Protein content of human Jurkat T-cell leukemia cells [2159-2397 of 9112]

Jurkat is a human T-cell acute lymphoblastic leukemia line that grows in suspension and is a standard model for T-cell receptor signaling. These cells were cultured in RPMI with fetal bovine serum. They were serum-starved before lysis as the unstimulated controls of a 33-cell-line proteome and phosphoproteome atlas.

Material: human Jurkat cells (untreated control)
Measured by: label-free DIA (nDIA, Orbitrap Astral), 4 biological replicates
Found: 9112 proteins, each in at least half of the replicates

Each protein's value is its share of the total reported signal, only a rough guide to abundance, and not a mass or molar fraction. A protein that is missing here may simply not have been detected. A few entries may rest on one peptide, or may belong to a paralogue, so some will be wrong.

| rank | gene | accession | abundance (ppm) | detected in |
| --- | --- | --- | --- | --- |
| 2159 | NDUFC2 | O95298 | 66 | 4/4 |
| 2160 | GOLGA6L6/GOLGA6L22 | A8MZA4 | 66 | 4/4 |
| 2161 | NOC4L | Q9BVI4 | 66 | 4/4 |
| 2162 | DHFR2 | Q86XF0 | 66 | 4/4 |
| 2163 | NUBP2 | Q9Y5Y2 | 66 | 4/4 |
| 2164 | SIT1 | Q9Y3P8 | 66 | 4/4 |
| 2165 | FOXK1 | P85037 | 66 | 4/4 |
| 2166 | SCRN1 | Q12765 | 66 | 4/4 |
| 2167 | CENPV | Q7Z7K6 | 66 | 4/4 |
| 2168 | WRNIP1 | Q96S55 | 66 | 4/4 |
| 2169 | AK3 | Q9UIJ7 | 66 | 4/4 |
| 2170 | NOL7 | Q9UMY1 | 66 | 4/4 |
| 2171 | PPFIBP2 | Q8ND30 | 66 | 4/4 |
| 2172 | WASHC5 | Q12768 | 66 | 4/4 |
| 2173 | ATP6V1H | Q9UI12 | 66 | 4/4 |
| 2174 | WDR36 | Q8NI36 | 66 | 4/4 |
| 2175 | ACOX1 | Q15067 | 66 | 4/4 |
| 2176 | RPL22L1 | Q6P5R6 | 66 | 4/4 |
| 2177 | CLTB | P09497 | 66 | 4/4 |
| 2178 | DOHH | Q9BU89 | 66 | 4/4 |
| 2179 | HEXA | P06865 | 66 | 4/4 |
| 2180 | MSTO1 | Q9BUK6 | 66 | 4/4 |
| 2181 | NIF3L1 | Q9GZT8 | 65 | 4/4 |
| 2182 | PCID2 | Q5JVF3 | 65 | 4/4 |
| 2183 | LEMD2 | Q8NC56 | 65 | 4/4 |
| 2184 | FAR1 | Q8WVX9 | 65 | 4/4 |
| 2185 | EIF2B4 | Q9UI10 | 65 | 4/4 |
| 2186 | SART1 | O43290 | 65 | 4/4 |
| 2187 | TOE1 | Q96GM8 | 65 | 4/4 |
| 2188 | TPX2 | Q9ULW0 | 65 | 4/4 |
| 2189 | STK25 | O00506 | 65 | 4/4 |
| 2190 | MRPS15 | P82914 | 65 | 4/4 |
| 2191 | BCAT2 | O15382 | 65 | 4/4 |
| 2192 | SNX27 | Q96L92 | 65 | 4/4 |
| 2193 | NKRF | O15226 | 65 | 4/4 |
| 2194 | PRKACA | P17612 | 65 | 4/4 |
| 2195 | PLD3 | Q8IV08 | 65 | 4/4 |
| 2196 | PSMB9 | P28065 | 65 | 4/4 |
| 2197 | PLAA | Q9Y263 | 65 | 4/4 |
| 2198 | NMT2 | O60551 | 65 | 4/4 |
| 2199 | WDR3 | Q9UNX4 | 65 | 4/4 |
| 2200 | RMDN1 | Q96DB5 | 65 | 4/4 |
| 2201 | SOAT1 | P35610 | 65 | 4/4 |
| 2202 | CDK9 | P50750 | 65 | 4/4 |
| 2203 | FECH | P22830 | 65 | 4/4 |
| 2204 | ATP6V1G1 | O75348 | 65 | 4/4 |
| 2205 | PRIM2 | P49643 | 65 | 4/4 |
| 2206 | SRPK2 | P78362 | 65 | 4/4 |
| 2207 | NUP37 | Q8NFH4 | 65 | 4/4 |
| 2208 | STAMBPL1 | Q96FJ0 | 64 | 4/4 |
| 2209 | URB2 | Q14146 | 64 | 4/4 |
| 2210 | POLD2 | P49005 | 64 | 4/4 |
| 2211 | EED | O75530 | 64 | 4/4 |
| 2212 | NSA2 | O95478 | 64 | 4/4 |
| 2213 | YY1 | P25490 | 64 | 4/4 |
| 2214 | RBM22 | Q9NW64 | 64 | 4/4 |
| 2215 | KDM2A | Q9Y2K7 | 64 | 4/4 |
| 2216 | UQCR11 | O14957 | 64 | 4/4 |
| 2217 | LSG1 | Q9H089 | 64 | 4/4 |
| 2218 | TPRKB | Q9Y3C4 | 64 | 4/4 |
| 2219 | CNPY3 | Q9BT09 | 64 | 4/4 |
| 2220 | DCAKD | Q8WVC6 | 64 | 4/4 |
| 2221 | NT5C2 | P49902 | 64 | 4/4 |
| 2222 | NXF1 | Q9UBU9 | 64 | 4/4 |
| 2223 | TRNT1 | Q96Q11 | 64 | 4/4 |
| 2224 | UBE2R2 | Q712K3 | 64 | 4/4 |
| 2225 | MMGT1 | Q8N4V1 | 64 | 4/4 |
| 2226 | SNRPC | P09234 | 63 | 4/4 |
| 2227 | ADPRS | Q9NX46 | 63 | 4/4 |
| 2228 | ANKRD17 | O75179 | 63 | 4/4 |
| 2229 | OGFR | Q9NZT2 | 63 | 4/4 |
| 2230 | POP1 | Q99575 | 63 | 4/4 |
| 2231 | SEC16A | O15027 | 63 | 4/4 |
| 2232 | ZC3H14 | Q6PJT7 | 63 | 4/4 |
| 2233 | CHAMP1 | Q96JM3 | 63 | 4/4 |
| 2234 | AFG2A | Q8NB90 | 63 | 4/4 |
| 2235 | GABARAPL1 | Q9H0R8 | 63 | 4/4 |
| 2236 | MMUT | P22033 | 63 | 4/4 |
| 2237 | TOMM5 | Q8N4H5 | 63 | 4/4 |
| 2238 | USP11 | P51784 | 63 | 4/4 |
| 2239 | CNOT2 | Q9NZN8 | 63 | 4/4 |
| 2240 | MTA3 | Q9BTC8 | 63 | 4/4 |
| 2241 | KLHDC8A | Q8IYD2 | 63 | 4/4 |
| 2242 | ARMC6 | Q6NXE6 | 63 | 4/4 |
| 2243 | PRIM1 | P49642 | 63 | 4/4 |
| 2244 | PRPF38A | Q8NAV1 | 63 | 4/4 |
| 2245 | CHAF1B | Q13112 | 63 | 4/4 |
| 2246 | DNAJC19 | Q96DA6 | 63 | 4/4 |
| 2247 | EIF1AX | P47813 | 63 | 4/4 |
| 2248 | MRM3 | Q9HC36 | 63 | 4/4 |
| 2249 | DCTN4 | Q9UJW0 | 63 | 4/4 |
| 2250 | EPS15 | P42566 | 63 | 4/4 |
| 2251 | DCAF13 | Q9NV06 | 63 | 4/4 |
| 2252 | MRPL4 | Q9BYD3 | 62 | 4/4 |
| 2253 | ALDH3A2 | P51648 | 62 | 4/4 |
| 2254 | NDUFA12 | Q9UI09 | 62 | 4/4 |
| 2255 | TAP1 | Q03518 | 62 | 4/4 |
| 2256 | SMARCE1 | Q969G3 | 62 | 4/4 |
| 2257 | RHOT1 | Q8IXI2 | 62 | 4/4 |
| 2258 | WDR75 | Q8IWA0 | 62 | 4/4 |
| 2259 | ARFGAP2 | Q8N6H7 | 62 | 4/4 |
| 2260 | MSMO1 | Q15800 | 62 | 4/4 |
| 2261 | UTP15 | Q8TED0 | 62 | 4/4 |
| 2262 | UTP20 | O75691 | 62 | 4/4 |
| 2263 | PHAX | Q9H814 | 62 | 4/4 |
| 2264 | FXR2 | P51116 | 62 | 4/4 |
| 2265 | HSDL2 | Q6YN16 | 62 | 4/4 |
| 2266 | SERPINB6 | P35237 | 62 | 3/4 |
| 2267 | MRRF | Q96E11 | 62 | 4/4 |
| 2268 | KYAT3 | Q6YP21 | 62 | 4/4 |
| 2269 | RRAGB | Q5VZM2 | 62 | 4/4 |
| 2270 | FAF2 | Q96CS3 | 62 | 4/4 |
| 2271 | POLR1E | Q9GZS1 | 62 | 4/4 |
| 2272 | NCSTN | Q92542 | 62 | 4/4 |
| 2273 | VAPB | O95292 | 61 | 4/4 |
| 2274 | COX17 | Q14061 | 61 | 4/4 |
| 2275 | IQGAP2 | Q13576 | 61 | 4/4 |
| 2276 | PPCS | Q9HAB8 | 61 | 4/4 |
| 2277 | NUDT1 | P36639 | 61 | 4/4 |
| 2278 | MRPS25 | P82663 | 61 | 4/4 |
| 2279 | APIP | Q96GX9 | 61 | 4/4 |
| 2280 | LPCAT2 | Q7L5N7 | 61 | 4/4 |
| 2281 | PRKAG1 | P54619 | 61 | 4/4 |
| 2282 | RALB | P11234 | 61 | 4/4 |
| 2283 | TRBC1 | P01850 | 61 | 4/4 |
| 2284 | CDK11B | P21127 | 61 | 4/4 |
| 2285 | PML | P29590 | 61 | 4/4 |
| 2286 | RELA | Q04206 | 61 | 4/4 |
| 2287 | SH3KBP1 | Q96B97 | 61 | 4/4 |
| 2288 | MTPAP | Q9NVV4 | 61 | 4/4 |
| 2289 | DDX49 | Q9Y6V7 | 61 | 4/4 |
| 2290 | UBE4A | Q14139 | 61 | 4/4 |
| 2291 | RIOX2 | Q8IUF8 | 61 | 4/4 |
| 2292 | RBM26 | Q5T8P6 | 61 | 4/4 |
| 2293 | PDS5B | Q9NTI5 | 61 | 4/4 |
| 2294 | PDPR | Q8NCN5 | 61 | 4/4 |
| 2295 | DUSP12 | Q9UNI6 | 61 | 4/4 |
| 2296 | C11orf98 | E9PRG8 | 61 | 4/4 |
| 2297 | SDCBP | O00560 | 61 | 4/4 |
| 2298 | PPP1R18 | Q6NYC8 | 61 | 4/4 |
| 2299 | GBF1 | Q92538 | 61 | 4/4 |
| 2300 | UBXN4 | Q92575 | 61 | 4/4 |
| 2301 | NTMT1 | Q9BV86 | 60 | 4/4 |
| 2302 | NDUFS7 | O75251 | 60 | 4/4 |
| 2303 | CCDC12 | Q8WUD4 | 60 | 4/4 |
| 2304 | PPP4C | P60510 | 60 | 4/4 |
| 2305 | SLC27A5 | Q9Y2P5 | 60 | 4/4 |
| 2306 | CDC123 | O75794 | 60 | 4/4 |
| 2307 | PRKAA1 | Q13131 | 60 | 4/4 |
| 2308 | RIF1 | Q5UIP0 | 60 | 4/4 |
| 2309 | NACC1 | Q96RE7 | 60 | 4/4 |
| 2310 | CUTC | Q9NTM9 | 60 | 4/4 |
| 2311 | CDK5 | Q00535 | 60 | 4/4 |
| 2312 | NUDT2 | P50583 | 60 | 4/4 |
| 2313 | MRPL15 | Q9P015 | 60 | 4/4 |
| 2314 | PBRM1 | Q86U86 | 60 | 4/4 |
| 2315 | ARMC8 | Q8IUR7 | 60 | 4/4 |
| 2316 | CPSF2 | Q9P2I0 | 60 | 4/4 |
| 2317 | PRP4K | Q13523 | 60 | 4/4 |
| 2318 | CHI3L2 | Q15782 | 60 | 4/4 |
| 2319 | UBE2T | Q9NPD8 | 60 | 4/4 |
| 2320 | NOP10 | Q9NPE3 | 60 | 4/4 |
| 2321 | TMED8 | Q6PL24 | 60 | 4/4 |
| 2322 | PEX19 | P40855 | 60 | 4/4 |
| 2323 | EMC2 | Q15006 | 60 | 4/4 |
| 2324 | ZNF638 | Q14966 | 60 | 4/4 |
| 2325 | RFC1 | P35251 | 60 | 4/4 |
| 2326 | RIC8A | Q9NPQ8 | 60 | 4/4 |
| 2327 | NFU1 | Q9UMS0 | 60 | 4/4 |
| 2328 | MRPS31 | Q92665 | 60 | 4/4 |
| 2329 | AGFG1 | P52594 | 59 | 4/4 |
| 2330 | UBA5 | Q9GZZ9 | 59 | 4/4 |
| 2331 | CHMP5 | Q9NZZ3 | 59 | 4/4 |
| 2332 | RHOT2 | Q8IXI1 | 59 | 4/4 |
| 2333 | CCDC6 | Q16204 | 59 | 4/4 |
| 2334 | RNF2 | Q99496 | 59 | 4/4 |
| 2335 | NDUFA3 | O95167 | 59 | 4/4 |
| 2336 | AP2A2 | O94973 | 59 | 4/4 |
| 2337 | ZPR1 | O75312 | 59 | 4/4 |
| 2338 | PURA | Q00577 | 59 | 4/4 |
| 2339 | SDF2L1 | Q9HCN8 | 59 | 4/4 |
| 2340 | SARS2 | Q9NP81 | 59 | 4/4 |
| 2341 | FKBP11 | Q9NYL4 | 59 | 4/4 |
| 2342 | CUL1 | Q13616 | 59 | 4/4 |
| 2343 | PRPF38B | Q5VTL8 | 59 | 4/4 |
| 2344 | TSTD1 | Q8NFU3 | 59 | 4/4 |
| 2345 | CYRIA | Q9H0Q0 | 59 | 4/4 |
| 2346 | SCRIB | Q14160 | 59 | 4/4 |
| 2347 | AFG2B | Q9BVQ7 | 59 | 4/4 |
| 2348 | CLN6 | Q9NWW5 | 59 | 4/4 |
| 2349 | FAH | P16930 | 59 | 4/4 |
| 2350 | CMSS1 | Q9BQ75 | 59 | 4/4 |
| 2351 | EXOSC9 | Q06265 | 59 | 4/4 |
| 2352 | MRPL38 | Q96DV4 | 59 | 4/4 |
| 2353 | ATG4B | Q9Y4P1 | 58 | 4/4 |
| 2354 | MDC1 | Q14676 | 58 | 4/4 |
| 2355 | NOL6 | Q9H6R4 | 58 | 4/4 |
| 2356 | RING1 | Q06587 | 58 | 4/4 |
| 2357 | THEM6 | Q8WUY1 | 58 | 4/4 |
| 2358 | MT-ND3 | P03897 | 58 | 4/4 |
| 2359 | KLC2 | Q9H0B6 | 58 | 4/4 |
| 2360 | RAB27A | P51159 | 58 | 4/4 |
| 2361 | TRAC | P01848 | 58 | 4/4 |
| 2362 | RPP40 | O75818 | 58 | 4/4 |
| 2363 | SNX6 | Q9UNH7 | 58 | 4/4 |
| 2364 | MAGED2 | Q9UNF1 | 58 | 4/4 |
| 2365 | PHF6 | Q8IWS0 | 58 | 4/4 |
| 2366 | GIGYF2 | Q6Y7W6 | 58 | 4/4 |
| 2367 | RCN2 | Q14257 | 58 | 4/4 |
| 2368 | TRAM1 | Q15629 | 58 | 4/4 |
| 2369 | CDC27 | P30260 | 58 | 4/4 |
| 2370 | RMDN3 | Q96TC7 | 58 | 4/4 |
| 2371 | RBM15 | Q96T37 | 58 | 4/4 |
| 2372 | MRPL2 | Q5T653 | 58 | 4/4 |
| 2373 | LSM12 | Q3MHD2 | 58 | 4/4 |
| 2374 | SNAP23 | O00161 | 58 | 4/4 |
| 2375 | DNAJC11 | Q9NVH1 | 58 | 4/4 |
| 2376 | CFAP20 | Q9Y6A4 | 58 | 4/4 |
| 2377 | IRGQ | Q8WZA9 | 58 | 4/4 |
| 2378 | ENDOD1 | O94919 | 58 | 4/4 |
| 2379 | CSNK1A1 | P48729 | 58 | 4/4 |
| 2380 | VPS13C | Q709C8 | 58 | 4/4 |
| 2381 | HACD2 | Q6Y1H2 | 58 | 4/4 |
| 2382 | SMAD2 | Q15796 | 58 | 4/4 |
| 2383 | EXOSC1 | Q9Y3B2 | 57 | 4/4 |
| 2384 | SEC23IP | Q9Y6Y8 | 57 | 4/4 |
| 2385 | DNTTIP2 | Q5QJE6 | 57 | 4/4 |
| 2386 | RBX1 | P62877 | 57 | 4/4 |
| 2387 | MMAB | Q96EY8 | 57 | 4/4 |
| 2388 | RASAL3 | Q86YV0 | 57 | 4/4 |
| 2389 | TAX1BP3 | O14907 | 57 | 4/4 |
| 2390 | HTATSF1 | O43719 | 57 | 4/4 |
| 2391 | PPP1R12A | O14974 | 57 | 4/4 |
| 2392 | FKBP5 | Q13451 | 57 | 4/4 |
| 2393 | HNRNPH2 | P55795 | 57 | 4/4 |
| 2394 | HGS | O14964 | 57 | 4/4 |
| 2395 | WASF2 | Q9Y6W5 | 57 | 4/4 |
| 2396 | MRPS16 | Q9Y3D3 | 57 | 4/4 |
| 2397 | CDK12 | Q9NYV4 | 57 | 4/4 |